# Leucine-rich repeat-containing protein 42 (LRRC42), Homo sapiens

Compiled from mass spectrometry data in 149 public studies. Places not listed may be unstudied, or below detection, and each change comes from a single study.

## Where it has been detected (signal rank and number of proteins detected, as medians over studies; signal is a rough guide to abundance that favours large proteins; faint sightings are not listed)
• LM2 cells — no. 2000 of 7400 (1 study)
• 2-cell embryo — no. 1800 of 6100 (1 study)
• pancreatic cancer cells — no. 2000 of 6300 (1 study)
• embryoid bodies — no. 2200 of 7200 (1 study)
• Mast97 cells — no. 2600 of 8700 (1 study)
• OVCAR-8 cells — no. 2300 of 6600 (1 study)
• germinal vesicle oocytes — no. 2300 of 6000 (1 study)
• cancer cell lines — no. 2500 of 7300 (1 study)
• mesenchymal stem cells — no. 2600 of 6300 (1 study)
• OECM-1 cells — no. 2900 of 6700 (1 study)
• renal proximal tubular epithelial cells (Homo sapiens with BK polyomavirus) — no. 3200 of 7500 (1 study)
• fibroblasts (Homo sapiens with Murine respirovirus) — no. 3200 of 7300 (1 study)
• renal proximal tubular epithelial cells — no. 3200 of 7500 (1 study)
• SNU-C5 cells (Homo sapiens with Escherichia coli) — no. 3600 of 9100 (1 study)
• fibroblasts — no. 3300 of 7300 (1 study)
• blastocyst — no. 2900 of 5800 (1 study)
• MAST109 cells — no. 3600 of 8700 (1 study)
• SCaBER cells — no. 2900 of 5400 (1 study)
• RCC4 cells — no. 3100 of 6300 (1 study)
• SNU-C5 cells — no. 3600 of 8000 (1 study)
• RKO cells — no. 3400 of 7000 (1 study)
• KCNR cells — no. 3800 of 8700 (1 study)
• foreskin fibroblasts — no. 3500 of 7200 (1 study)
• 1321N1 cells — no. 4300 of 11000 (1 study)
• lymphoma cell lines — no. 4100 of 9100 (1 study)
• D283 Med cells — no. 4200 of 9600 (1 study)
• LPS141 cells — no. 3900 of 8200 (1 study)
• BLM cells — no. 3800 of 7700 (1 study)
• SW1990 cells — no. 3600 of 7000 (1 study)
• Kasumi-1 cells — no. 2800 of 4200 (1 study)
• A375 cells — no. 3800 of 7500 (2 studies, 2600 to 4900)
• DLD-1 cells — no. 4200 of 8900 (3 studies, 3800 to 4700)
• HUVEC-CS cells — no. 3400 of 5900 (1 study)
• urothelial cells — no. 4000 of 7500 (1 study)
• LNCaP AI cells — no. 3800 of 6700 (1 study)
• SK-MEL-147 cells — no. 4100 of 8000 (1 study)
• HEK293T cells — no. 4300 of 8600 (4 studies, 2600 to 6700)
• TIG-3 cells — no. 3800 of 6700 (1 study)
• iPSC-derived cardiac cells — no. 3800 of 6800 (1 study)
• HFFF-TERT fibroblasts (Homo sapiens with human cytomegalovirus) — no. 4000 of 7300 (1 study)
• A2780 cells — no. 4000 of 7300 (1 study)
• NCI-H2030 cells — no. 4200 of 7900 (1 study)
• MDA-MB-231 cells — no. 4300 of 8500 (4 studies, 2400 to 5600)
• HMC3 cells — no. 4200 of 8200 (1 study)
• urothelial cells (Homo sapiens with BK polyomavirus) — no. 4100 of 7500 (1 study)
• K029A cells — no. 3800 of 6600 (1 study)
• MDA-MB-468 cells — no. 4400 of 8800 (2 studies, 3800 to 5100)
• U2OS cells — no. 4100 of 7500 (6 studies, 1300 to 5500)
• Panc 10.05 cells — no. 3600 of 5500 (1 study)
• HCT116 cells — no. 3900 of 6700 (11 studies, middle half 3500 to 4300)
• induced pluripotent stem cells — no. 4300 of 7900 (9 studies, middle half 3300 to 4500)
• HaCaT cells (Homo sapiens with Human alphaherpesvirus 1) — no. 4000 of 6600 (1 study)
• embryonic stem cells — no. 4700 of 9300 (2 studies, 3800 to 5700)
• SW480 cells — no. 4300 of 7700 (4 studies, 2800 to 5000)
• HAP1 cells — no. 4300 of 7200 (7 studies, 3100 to 5400)
• T-ALL cells — no. 4400 of 7500 (1 study)
• LS180 cells — no. 5300 of 11000 (1 study)
• HEK293 cells — no. 4800 of 8600 (4 studies, 4300 to 5500)
• H1299 cells — no. 4500 of 7500 (2 studies, 3900 to 5000)
• SaOS-2 cells — no. 4300 of 7000 (1 study)
• KM12L4a cells — no. 3900 of 5600 (1 study)
• PANC-1 cells — no. 4600 of 7800 (3 studies, 3700 to 5100)
• NALM-6 cells — no. 4700 of 8100 (1 study)
• GP2d cells — no. 4300 of 6700 (1 study)
• colorectal cancer organoids — no. 4200 of 6400 (1 study)
• Huh7 cells — no. 5100 of 9500 (2 studies, 5000 to 5200)
• A431 cells — no. 4700 of 7900 (1 study)
• HaCaT cells — no. 4700 of 7700 (2 studies, 3900 to 5500)
• MCF7 and T47D cells — no. 4600 of 7400 (1 study)
• SK-MEL-28 cells — no. 5600 of 11000 (1 study)
• H460 cells — no. 4400 of 6500 (1 study)
• HPAC cells — no. 4200 of 6100 (1 study)
• Merkel cell carcinoma xenograft tumor (Homo sapiens with Mus musculus) — no. 5600 of 11000 (1 study)
• SH-SY5Y cells — no. 5100 of 8700 (5 studies, 3000 to 6100)
• K562 cells — no. 4800 of 7500 (7 studies, 3600 to 5900)
• fibroblasts (Homo sapiens with human cytomegalovirus) — no. 4500 of 6600 (1 study)
• SW620 cells — no. 4700 of 7200 (1 study)
• iPSC-derived astrocytes (Homo sapiens with JC polyomavirus) — no. 4900 of 7600 (1 study)
• KBM-7 cells — no. 4900 of 7500 (1 study)
• MCF7 cells — no. 5000 of 7900 (2 studies, 4900 to 5200)
• glioblastoma cells — no. 4800 of 7200 (1 study)
• A-498 cells — no. 4900 of 7400 (1 study)
• kidney tubular epithelial cells — no. 5500 of 9200 (1 study)
• lentoid bodies — no. 5500 of 8700 (1 study)
• Jurkat cells — no. 5200 of 7700 (3 studies, 4200 to 5700)
• PC-3 cells — no. 5600 of 9000 (1 study)
• NCI-H660 cells — no. 5700 of 9500 (1 study)
• JJN-3 cells — no. 5400 of 8400 (1 study)
• NCI-H1975 cells — no. 5300 of 7900 (1 study)
• 1BR3-hTERT cells — no. 5100 of 7400 (1 study)
• SK-MEL-2 cells — no. 5400 of 8000 (1 study)
• HT-29 cells — no. 5500 of 8300 (4 studies, 3000 to 6300)
• NCI-H929 cells — no. 5600 of 8500 (1 study)
• LNCaP cells — no. 5700 of 8800 (1 study)
• leukemic stem/progenitor cells — no. 5400 of 7800 (1 study)
• A549 cells — no. 5700 of 8800 (2 studies, 5300 to 6200)
• SEM cells — no. 5600 of 8100 (1 study)
• prostate cancer cells — no. 6100 of 9600 (1 study)
• HepG2 cells — no. 6100 of 8900 (2 studies, 5500 to 6600)

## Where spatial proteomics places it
• cytosol, including cytoskeleton — HCC827 cells, U251 cells
• nucleus — NCI-H1975 cells, NCI-H2009 cells

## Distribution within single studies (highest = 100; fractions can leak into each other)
• HCC1187 cells 100, HCC70 cells 90, HCC1937 cells 76, BT-549 cells 74, down to LCC2 cells 54
• SUM149PT cells 100, CAL-51 cells 96, BT-20 cells 90, HCC1143 cells 79, down to HCC1419 cells 48
• HCT116 cells 100, U2OS cells 75, RPE1 cells 49, HEK293T cells 46
• LPS141 cells 100, BLM cells 99, SK-MEL-147 cells 85, NCI-H2030 cells 82, down to Jurkat cells 41
• fractions of neural stem cells: cytosol 100, whole 76, nucleus 30

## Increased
• EBV infection (2 days) vs uninfected, in primary B cells isolated from human peripheral blood and cultured: 2.5× (n=3)
• EBV infection (4 days) vs uninfected, in primary B cells isolated from human peripheral blood and cultured: 3× (n=3)
• EBV infection (7 days) vs uninfected, in primary B cells isolated from human peripheral blood and cultured: 2.5× (n=3)
• EBV infection (14 days) vs uninfected, in primary B cells isolated from human peripheral blood and cultured: 2.5× (n=3)
• EBV infection (28 days) vs uninfected, in primary B cells isolated from human peripheral blood and cultured: 2.7× (n=3)
• STBD1 siRNA knockdown vs control siRNA, in human clear cell renal cell carcinoma (ccRCC) cell line cells: 2.6× (n=3)
• embryoid body differentiation vs undifferentiated stem cells, in embryoid bodies differentiated from human HS980 embryonic stem cells vs human HS980 embryonic stem cells: 1.5× (n=3)
• day 1 vs day 0 of neuronal differentiation, in H9 human embryonic stem cells differentiating into induced neurons by NGN2 induction: 3.3× (n=2)
• day 2 vs day 0 of neuronal differentiation, in H9 human embryonic stem cells differentiating into induced neurons by NGN2 induction: 2.8× (n=2)
• day 4 vs day 0 of neuronal differentiation, in H9 human embryonic stem cells differentiating into induced neurons by NGN2 induction: 2.3× (n=2)
• day 6 vs day 0 of neuronal differentiation, in H9 human embryonic stem cells differentiating into induced neurons by NGN2 induction: 2.6× (n=2)
• iPSC 201B7 vs parental dermal fibroblasts, in human induced pluripotent stem cells 201B7 vs human dermal fibroblasts HDF1388 in culture: 3.6× (n=3)
• large cell neuroendocrine carcinoma vs adenocarcinoma, in early-stage non-small cell lung cancer tumours: 1.3× (n=10)
• wheldone (1 µM, 24 h) vs DMSO, in human OV231 ovarian cancer cells: 1.9× (n=3)
• 5 uM brequinar (7 days) vs DMSO, in human PaTu-8902 pancreatic cancer cells: 1.6× (n=3)
• 48 h after enzymatic dissociation vs undissociated monolayer, in human induced pluripotent stem cell-derived retinal pigment epithelium monolayers: 1.9× (n=3)
• VZV infection (48 h) vs uninfected, in human SK-N-BE2 neuroblastoma cells: 1.6× (n=12)
• MPP8 knockout vs non-targeting control, in human SK-N-BE2 neuroblastoma cells expressing Cas9: 1.5× (n=3)

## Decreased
• 6 Gy irradiation (48 h) vs untreated, in PBRM1 knockout cells, in human 1BR3-hTERT immortalized fibroblasts: 1.7× (n=2)
• cortical organoids (IDMA medium) vs undifferentiated iPSCs, in 10-week cortical organoids differentiated from human induced pluripotent stem cells vs human induced pluripotent stem cells (UCLiOO017-A-1 line): quantified only in iPSC (n=3)
• HSV-1 infection 36 h vs 0 h, in human gingival fibroblasts cultured in vitro: 1.5× (n=3)
• HSV-1 infection 72 h vs 0 h, in human gingival fibroblasts cultured in vitro: 1.6× (n=3)
• gefitinib-resistant HCC827/GR vs parental HCC827, in human HCC827 lung adenocarcinoma cells: 17× (n=3)
• CB039 (24 h) vs DMSO, in human HCT-116 colon cancer cells: 1.6× (n=4)
• auxin-induced UPF1 depletion (24 h) vs DMSO, in human HCT116 cells with auxin-inducible degron-tagged UPF1: 1.7× (n=4)
• indisulam (24 h) vs DMSO, in human HCT116 cells: 2.1× (n=6)
• DMAC1 knockout vs wild type, in human HEK293T cells: quantified only in wild type (n=3)
• acetaminophen vs DMSO vehicle, in human HepG2 hepatoma cells: 1.6× (n=3)
• vaccinia virus 12 h vs 18 h mock, in human HFFF-TERT fibroblasts: 1.7× (n=3)
• Inflachromene (5 days) vs untreated, in proliferative early-passage human IMR90 lung fibroblasts: 1.7× (n=3)
• DMAG-17 (3 days) vs untreated, in proliferative early-passage human IMR90 lung fibroblasts: quantified only in untreated (n=3)
• hydrogen peroxide (2 h, lysed 24 h later) vs untreated, in proliferative early-passage human IMR90 lung fibroblasts: 1.8× (n=3)
• replicative senescence vs proliferative cells, in human IMR90 lung fibroblasts: 2.2× (n=4)
• Ngn2-induced neurons (18 days) vs hiPSCs, in human hiPSC-derived Ngn2-induced neurons vs human hiPSCs: 20× (n=2)
• day 10 vs day 0 of neuronal differentiation, in H9 human embryonic stem cells differentiating into induced neurons by NGN2 induction: 2.2× (n=2)
• day 7 of neuronal induction vs undifferentiated iPSCs, in human iPSC-derived cells carrying doxycycline-inducible NGN2, cultured feeder-free: 2.4× (n=3)
• day 14 of neuronal induction vs undifferentiated iPSCs, in human iPSC-derived cells carrying doxycycline-inducible NGN2, cultured feeder-free: 1.8× (n=3)
• passage 0 vs day 17 of differentiation, in human induced pluripotent stem cells differentiated into keratinocytes in culture: 1.5× (n=5)
• day 7 of neuronal differentiation vs undifferentiated iPSCs, in human KOLF2.1J iPSCs differentiated into neurons in culture: 2.5× (n=5)
• day 14 of neuronal differentiation vs undifferentiated iPSCs, in human KOLF2.1J iPSCs differentiated into neurons in culture: 5.5× (n=5)
• day 21 of neuronal differentiation vs undifferentiated iPSCs, in human KOLF2.1J iPSCs differentiated into neurons in culture: 4× (n=5)
• day 28 of neuronal differentiation vs undifferentiated iPSCs, in human KOLF2.1J iPSCs differentiated into neurons in culture: 5.3× (n=5)
• day 4 of differentiation vs day 0 iPSCs, in human Ff-I01 iPSCs differentiated into hepatocyte-like cells in 2D culture: 1.9× (n=2)
• day 7 of differentiation vs day 0 iPSCs, in human Ff-I01 iPSCs differentiated into hepatocyte-like cells in 2D culture: 2.6× (n=3)
• day 9 of differentiation vs day 0 iPSCs, in human Ff-I01 iPSCs differentiated into hepatocyte-like cells in 2D culture: 2.8× (n=3)
• day 11 of differentiation vs day 0 iPSCs, in human Ff-I01 iPSCs differentiated into hepatocyte-like cells in 2D culture: 2.4× (n=3); this study has 3 more such comparisons
• imatinib-resistant ImR vs parental K562, both drug-free, in human K562 chronic myeloid leukemia cells and their imatinib-resistant derivative ImR: 2× (n=4)
• differentiation day 3 (72 h) vs proliferating myoblasts (day -1), in immortalized human KM155C25 skeletal muscle satellite cells: 1.3× (n=3)
• differentiation day 4 (96 h) vs proliferating myoblasts (day -1), in immortalized human KM155C25 skeletal muscle satellite cells: 1.4× (n=3)
• compound T (48 h) vs DMSO, in human LNCaP cells: 3.8× (n=3)
• long-term estrogen-deprived (LTED) vs parental, both serum-starved and unstimulated, in human MCF7 breast cancer cells: 1.7× (n=3)
• long-term estrogen-deprived (LTED) cells in their own estrogen-free medium vs parental cells in normal medium, in human MCF7 breast cancer cells: 1.6× (n=3)
• long-term estrogen deprivation vs parental regular medium, in human MCF7 breast cancer cells: 1.6× (n=3)
• palbociclib (7 days) vs DMSO, in serum-containing medium, in human MDA-MB-231 breast cancer cells: 1.5× (n=2)
• palbociclib (7 days) vs DMSO, serum-free medium for the last 24 h, in human MDA-MB-231 breast cancer cells: 1.5× (n=3)
• radioresistant vs parental (radiosensitive), in human MDA-MB-231 triple-negative breast cancer cells: 1.9× (n=3)
• day 2 vs day 0 of adipogenic induction, no inhibitor, in human mesenchymal stem cells during induced adipogenic differentiation: 2.3× (n=3)
• YKL-06-102 (24 h) vs DMSO, in human MM.1S multiple myeloma cells: 1.3× (n=2)
• E14 (1 µM, 18 h) vs DMSO, in human MM.1S multiple myeloma cells: 2.2× (n=4)
• compound T (48 h) vs DMSO, in human PC3 cells: 2.5× (n=3)
• differentiation for 10 days vs undifferentiated, wild type, in human SH-SY5Y neuroblastoma cells: 2.5× (n=3)
• MVA infection (12 h) vs mock-infected (12 h), in PMA-differentiated human THP-1 macrophages: 2.5× (n=2)
• MVA infection with cytosine arabinoside (12 h) vs mock-infected (12 h), in PMA-differentiated human THP-1 macrophages: 2.2× (n=2)
• heat-inactivated MVA (12 h) vs mock-infected (12 h), in PMA-differentiated human THP-1 macrophages: 1.9× (n=2)
• EL133 vs DMSO, in human U2OS cells: 1.7× (n=4)

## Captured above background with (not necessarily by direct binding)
• 3xFLAG-AMBRA1 pull-down vs 3xFLAG alone, both with pevonedistat, in anti-FLAG pull-downs from human BT-12 atypical teratoid rhabdoid tumor cells: 11× (n=5)
• 3xFLAG-AMBRA1 pull-down vs 3xFLAG alone, both with pevonedistat, in anti-FLAG pull-downs from human BT-16 atypical teratoid rhabdoid tumor cells: 5× (n=5)
• 3xFLAG-AMBRA1 pull-down vs 3xFLAG alone, both with pevonedistat, in anti-FLAG pull-downs from human CHLA-06 atypical teratoid rhabdoid tumor cells: 2.9× (n=5)
• 3xFLAG-AMBRA1 pull-down vs 3xFLAG alone, both with pevonedistat, in anti-FLAG pull-downs from human CHLA-266 atypical teratoid rhabdoid tumor cells: 8.2× (n=5)
• BioID-Myc-EYA4 pull-down vs BioID-Myc alone, in streptavidin pull-downs of biotinylated proteins from human HEK293T cells expressing BioID-Myc constructs: 16× (n=4)
• FLAG-STREP-Elongin-C/MYC-Elongin-B pull-down vs FLAG-STREP empty vector pull-down, in anti-FLAG/STREP affinity purifications from human HEK293T cells: quantified only in Elongin-C bait (n=3)
• IRF9-TurboID vs TurboID-GFP, both with IFN-α2 for 120 min, in streptavidin pull-downs of biotinylated proteins from human MRC-5/hTERT lung fibroblasts expressing TurboID fusions: quantified only in IRF9 120 min (n=3)
• TurboID-TRIM52 pull-down vs TurboID-EGFP pull-down, both with epoxomicin, in streptavidin pull-downs of biotinylated proteins from human RKO cells expressing TurboID-TRIM52 vs streptavidin pull-downs of biotinylated proteins from human RKO cells expressing TurboID-EGFP: 3.7× (n=3)
• RNF4-TULIP2 pull-down vs RNF4-TULIP2-ΔGG pull-down, in Ni-NTA pull-downs of RNF4-TULIP2 constructs from human U2OS cells: quantified only in RNF4-TULIP2 (n=2)

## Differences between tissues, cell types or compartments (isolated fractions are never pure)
• fibroblasts vs iPSCs, in Homo sapiens: 1.3× lower (n=3)
• foreskin fibroblasts vs H9 embryonic stem cells, in Homo sapiens: 1.5× lower (n=3)
• nucleus vs cytosol, in human neural stem cells: 3.3× lower (n=4)

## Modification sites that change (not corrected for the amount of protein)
• S52 phosphorylation (Q9Y546): 10% serum (10 min) vs untreated, in human HaCaT cells: 4.1× higher (n=4)